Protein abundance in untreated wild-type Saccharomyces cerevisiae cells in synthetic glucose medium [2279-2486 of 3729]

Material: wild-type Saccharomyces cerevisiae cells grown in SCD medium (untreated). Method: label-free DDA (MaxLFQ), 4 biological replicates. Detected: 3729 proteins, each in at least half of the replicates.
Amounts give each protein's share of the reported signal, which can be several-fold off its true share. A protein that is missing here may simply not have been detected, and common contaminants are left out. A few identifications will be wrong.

symbol	protein	abundance (ppm)	detected_in
VAM7	Vacuolar morphogenesis protein 7	11	2/4
SPT8	SAGA complex subunit SPT8	11	4/4
ASK10	Activator of SKN7 protein 10	11	4/4
MSN5	Protein MSN5	11	4/4
YJR142W	Uncharacterized protein YJR142W	11	4/4
UFE1	Syntaxin UFE1	11	4/4
GAT1	Transcriptional regulatory protein GAT1	11	4/4
SLF1	Protein SLF1	11	4/4
PPH21	Serine/threonine-protein phosphatase PP2A-1 catalytic subunit	11	4/4
GPX2	Glutathione peroxidase-like peroxiredoxin 2	11	4/4
RPC11	DNA-directed RNA polymerase III subunit RPC10	11	4/4
KCS1	Inositol hexakisphosphate kinase 1	11	4/4
YPP1	Cargo-transport protein YPP1	11	4/4
ECM32	Putative ATP-dependent RNA helicase ECM32	11	4/4
YMC2	Carrier protein YMC2, mitochondrial	11	4/4
SPC42	Spindle pole body component SPC42	11	4/4
AVT1	Vacuolar amino acid transporter 1	11	4/4
SHE2	SWI5-dependent HO expression protein 2	11	4/4
EXO84	Exocyst complex component EXO84	11	4/4
YLR173W	Putative uncharacterized protein YLR173W	11	3/4
COG2	Conserved oligomeric Golgi complex subunit 2	10	4/4
RCY1	Recyclin-1	10	4/4
ISU1	Iron sulfur cluster assembly protein 1, mitochondrial	10	3/4
SDH3	Succinate dehydrogenase [ubiquinone] cytochrome b subunit, mitochondrial	10	4/4
MRX1	MIOREX complex component 1	10	4/4
APT2	Adenine phosphoribosyltransferase 2	10	4/4
HEM14	Protoporphyrinogen oxidase	10	4/4
AXL2	Axial budding pattern protein 2	10	4/4
GNT1	Glucose N-acetyltransferase 1	10	4/4
NAR1	Cytosolic Fe-S cluster assembly factor NAR1	10	4/4
BCK1	Serine/threonine-protein kinase BCK1/SLK1/SSP31	10	2/4
BIK1	Nuclear fusion protein BIK1	10	4/4
PEA2	Protein PEA2	10	4/4
MSH6	DNA mismatch repair protein MSH6	10	4/4
RGR1	Mediator of RNA polymerase II transcription subunit 14	10	4/4
ELP4	Elongator complex protein 4	10	4/4
CHZ1	Histone H2A.Z-specific chaperone CHZ1	10	4/4
SRB4	Mediator of RNA polymerase II transcription subunit 17	10	4/4
ECT1	Ethanolamine-phosphate cytidylyltransferase	10	4/4
RNH202	Ribonuclease H2 subunit B	10	4/4
AIM3	Altered inheritance of mitochondria protein 3	10	4/4
IOC2	ISWI one complex protein 2	10	4/4
SDT1	Suppressor of disruption of TFIIS	10	4/4
SSU72	RNA polymerase II subunit A C-terminal domain phosphatase SSU72	10	4/4
TIM22	Mitochondrial import inner membrane translocase subunit TIM22	10	4/4
MDM35	Mitochondrial distribution and morphology protein 35	10	4/4
URH1	Uridine nucleosidase	10	4/4
YMR130W	Uncharacterized protein YMR130W	10	4/4
TAF9	SAGA complex/transcription factor TFIID complex subunit TAF9	10	4/4
RAM2	Protein farnesyltransferase/geranylgeranyltransferase type-1 subunit alpha	10	4/4
MAD1	Spindle assembly checkpoint component MAD1	10	4/4
ATO3	Ammonia transport outward protein 3	10	4/4
SWR1	Helicase SWR1	10	3/4
YPR127W	Putative pyridoxal reductase	10	4/4
SLH1	RQC trigger complex helicase SLH1	10	4/4
ZRT1	Zinc-regulated transporter 1	10	3/4
CNA1	Serine/threonine-protein phosphatase 2B catalytic subunit A1	10	4/4
TRS120	Trafficking protein particle complex II-specific subunit 120	10	4/4
TDA10	Probable ATP-dependent kinase TDA10	10	4/4
MGR3	Mitochondrial inner membrane i-AAA protease supercomplex subunit MGR3	10	4/4
HOS3	Histone deacetylase HOS3	10	4/4
RKM1	Ribosomal lysine N-methyltransferase 1	10	4/4
SKN7	Transcription factor SKN7	9.9	4/4
EAF3	Chromatin modification-related protein EAF3	9.9	4/4
ROY1	Non-SCF-type F-box protein ROY1	9.9	4/4
EXO70	Exocyst complex component EXO70	9.8	4/4
TIP41	Type 2A phosphatase activator TIP41	9.8	4/4
COX17	Cytochrome c oxidase copper chaperone	9.8	4/4
DML1	Protein DML1	9.8	4/4
RPL15B	Large ribosomal subunit protein eL15B	9.8	4/4
SNC1	Synaptobrevin homolog 1	9.7	4/4
PEX30	Peroxisomal membrane protein PEX30	9.7	4/4
POM33	Pore membrane protein of 33 kDa	9.7	4/4
SCT1	Glycerol-3-phosphate O-acyltransferase 1	9.7	4/4
YER010C	4-hydroxy-4-methyl-2-oxoglutarate aldolase	9.7	4/4
YUH1	Ubiquitin carboxyl-terminal hydrolase YUH1	9.7	4/4
SCP1	Transgelin	9.6	4/4
SAM35	Sorting assembly machinery 35 kDa subunit	9.6	4/4
YDR222W	SVF1-like protein YDR222W	9.6	4/4
OCH1	Initiation-specific alpha-1,6-mannosyltransferase	9.6	4/4
PPN1	Endopolyphosphatase	9.6	4/4
MED8	Mediator of RNA polymerase II transcription subunit 8	9.6	4/4
OST6	Dolichyl-diphosphooligosaccharide--protein glycosyltransferase subunit OST6	9.6	4/4
KIP3	Kinesin-like protein KIP3	9.6	4/4
COX14	Cytochrome c oxidase assembly protein COX14	9.6	4/4
RTT106	Histone chaperone RTT106	9.6	4/4
TFB2	General transcription and DNA repair factor IIH subunit TFB2	9.6	4/4
NAM2	Leucine--tRNA ligase, mitochondrial	9.6	4/4
JIP5	WD repeat-containing protein JIP5	9.5	4/4
CFT1	Protein CFT1	9.5	4/4
SKI7	Superkiller protein 7	9.5	4/4
MYO4	Myosin-4	9.5	4/4
RPN14	26S proteasome regulatory subunit RPN14	9.5	4/4
LDB7	Chromatin structure-remodeling complex protein RSC14	9.5	4/4
HRD3	ERAD-associated E3 ubiquitin-protein ligase component HRD3	9.5	4/4
STE4	Guanine nucleotide-binding protein subunit beta	9.5	4/4
CYT2	Holocytochrome-c1 synthase	9.5	4/4
YVC1	Calcium channel YVC1	9.4	4/4
DFM1	DER1-like family member protein 1	9.4	4/4
RUP1	UBA domain-containing protein RUP1	9.4	4/4
MST1	Threonine--tRNA ligase, mitochondrial	9.4	4/4
BUD32	EKC/KEOPS complex subunit BUD32	9.4	4/4
SHE4	SWI5-dependent HO expression protein 4	9.4	4/4
GPN2	GPN-loop GTPase 2	9.4	4/4
YOR111W	dTTP/UTP pyrophosphatase	9.4	4/4
YKL100C	Probable intramembrane protease YKL100C	9.4	4/4
MRPL9	Large ribosomal subunit protein uL3m	9.3	4/4
STR2	Cystathionine gamma-synthase	9.3	4/4
EMC10	Endoplasmic reticulum membrane protein complex subunit 10	9.3	4/4
GTB1	Glucosidase 2 subunit beta	9.3	4/4
TMT1	Trans-aconitate 3-methyltransferase	9.2	4/4
POL2	DNA polymerase epsilon catalytic subunit A	9.2	4/4
TLG2	t-SNARE affecting a late Golgi compartment protein 2	9.2	4/4
POL1	DNA polymerase alpha catalytic subunit A	9.2	4/4
MSL5	Branchpoint-bridging protein	9.2	4/4
VPS53	Vacuolar protein sorting-associated protein 53	9.2	4/4
POL31	DNA polymerase delta small subunit	9.2	4/4
AAD16	Putative aryl-alcohol dehydrogenase AAD16	9.2	4/4
CMK1	Calcium/calmodulin-dependent protein kinase I	9.1	4/4
COQ9	Ubiquinone biosynthesis protein COQ9, mitochondrial	9.1	4/4
KEI1	Inositol phosphorylceramide synthase regulatory subunit KEI1	9.1	4/4
YMR310C	Putative methyltransferase YMR310C	9.1	4/4
RTR1	RNA polymerase II subunit B1 CTD phosphatase RTR1	9.1	4/4
MTR2	mRNA transport regulator MTR2	9.1	4/4
SWI6	Regulatory protein SWI6	9	4/4
ALE1	Lysophospholipid acyltransferase	9	4/4
GSY2	Glycogen [starch] synthase isoform 2	9	4/4
OSW7	Outer spore wall protein 7	9	4/4
RPC31	DNA-directed RNA polymerase III subunit RPC7	9	4/4
APM4	AP-2 complex subunit mu	9	4/4
SLM4	Protein SLM4	8.9	4/4
MSO1	Protein MSO1	8.9	4/4
SAN1	Protein SAN1	8.9	4/4
MRPL38	Large ribosomal subunit protein uL14m	8.9	4/4
LCB3	Dihydrosphingosine 1-phosphate phosphatase LCB3	8.9	4/4
MZM1	Mitochondrial zinc maintenance protein 1, mitochondrial	8.8	4/4
SEC2	Rab guanine nucleotide exchange factor SEC2	8.8	4/4
VMS1	tRNA endonuclease VMS1	8.8	4/4
PEX5	Peroxisomal targeting signal receptor	8.8	4/4
COA4	Cytochrome oxidase assembly factor 4	8.8	3/4
MYO3	Myosin-3	8.8	4/4
COG7	Conserved oligomeric Golgi complex subunit 7	8.8	4/4
MOT3	Transcriptional activator/repressor MOT3	8.8	4/4
CAB3	Coenzyme A biosynthesis protein 3	8.8	4/4
MTF2	Mitochondrial translation factor 2	8.8	4/4
ZIM17	Mitochondrial protein import protein ZIM17	8.8	4/4
SAP155	SIT4-associating protein SAP155	8.8	4/4
MNR2	Manganese resistance protein MNR2	8.7	4/4
TFC1	Transcription factor tau 95 kDa subunit	8.7	4/4
CLA4	Serine/threonine-protein kinase CLA4	8.7	4/4
YDL144C	Uncharacterized protein YDL144C	8.7	4/4
PAN2	PAN2-PAN3 deadenylation complex catalytic subunit PAN2	8.7	4/4
POM34	Nucleoporin POM34	8.6	4/4
GCG1	Glutathione-specific gamma-glutamylcyclotransferase	8.6	4/4
CTK3	CTD kinase subunit gamma	8.6	4/4
TAF1	Transcription initiation factor TFIID subunit 1	8.6	4/4
MRPL25	Large ribosomal subunit protein mL59	8.6	4/4
PCF11	Protein PCF11	8.5	4/4
GPM3	Phosphoglycerate mutase 3	8.5	4/4
AIM10	Probable proline--tRNA ligase, mitochondrial	8.5	4/4
RQC1	Ribosome quality control complex subunit 1	8.5	4/4
NHP10	Non-histone protein 10	8.5	4/4
MBA1	Inner membrane mitoribosome receptor MBA1, mitochondrial	8.5	4/4
FCF1	rRNA-processing protein FCF1	8.5	4/4
KIN2	Serine/threonine-protein kinase KIN2	8.5	4/4
USA1	U1 SNP1-associating protein 1	8.4	4/4
YPR114W	Uncharacterized TLC domain-containing protein YPR114W	8.4	4/4
MAK3	N-alpha-acetyltransferase 30	8.4	4/4
NBP35	Cytosolic Fe-S cluster assembly factor NBP35	8.4	4/4
SPC1	Signal peptidase complex subunit 1	8.4	4/4
RPS9A	Small ribosomal subunit protein uS4A	8.4	3/4
VID22	Vacuolar import and degradation protein 22	8.4	4/4
SCY1	Protein kinase-like protein SCY1	8.4	4/4
SMD1	Small nuclear ribonucleoprotein Sm D1	8.4	4/4
GAL83	SNF1 protein kinase subunit beta-3	8.4	4/4
GTR2	GTP-binding protein GTR2	8.3	4/4
APM1	AP-1 complex subunit mu-1-I	8.3	4/4
YPK3	Serine/threonine-protein kinase YPK3	8.3	4/4
PRK1	Actin-regulating kinase PRK1	8.3	4/4
RSC30	Chromatin structure-remodeling complex protein RSC30	8.3	4/4
SNF12	Transcription regulatory protein SNF12	8.2	4/4
SRC1	Inner nuclear membrane protein SRC1	8.2	4/4
IPI1	Pre-rRNA-processing protein IPI1	8.2	4/4
TPO3	Polyamine transporter 3	8.2	4/4
MRPL51	Large ribosomal subunit protein mL43	8.2	4/4
THP2	THO complex subunit THP2	8.2	4/4
SIP5	Protein SIP5	8.2	4/4
SHO1	High osmolarity signaling protein SHO1	8.2	4/4
YLR118C	Acyl-protein thioesterase 1	8.2	4/4
NTE1	Lysophospholipase NTE1	8.1	4/4
LAS17	Proline-rich protein LAS17	8.1	4/4
CSM1	Monopolin complex subunit CSM1	8.1	4/4
IBA57	Iron-sulfur cluster assembly factor IBA57, mitochondrial	8.1	4/4
MED1	Mediator of RNA polymerase II transcription subunit 1	8.1	4/4
COX11	Cytochrome c oxidase assembly protein COX11, mitochondrial	8.1	4/4
ADD37	Alpha1-proteinase inhibitor-degradation deficient protein 37	8.1	4/4
IAH1	Isoamyl acetate-hydrolyzing esterase	8	4/4
RAD3	General transcription and DNA repair factor IIH helicase subunit XPD/RAD3	8	4/4
UTR1	NAD(+) kinase	8	4/4
INP54	Phosphatidylinositol 4,5-bisphosphate 5-phosphatase INP54	8	4/4
YGR026W	Uncharacterized membrane protein YGR026W	8	3/4
ECM19	Protein ECM19	8	4/4
MSN4	Zinc finger protein MSN4	8	4/4
COG1	Conserved oligomeric Golgi complex subunit 1	8	4/4
SSL1	General transcription and DNA repair factor IIH subunit SSL1	8	4/4
THI20	Hydroxymethylpyrimidine/phosphomethylpyrimidine kinase THI20	7.9	4/4
NPC2	Phosphatidylglycerol/phosphatidylinositol transfer protein	7.9	3/4
DAS2	Putative uridine kinase DAS2	7.9	4/4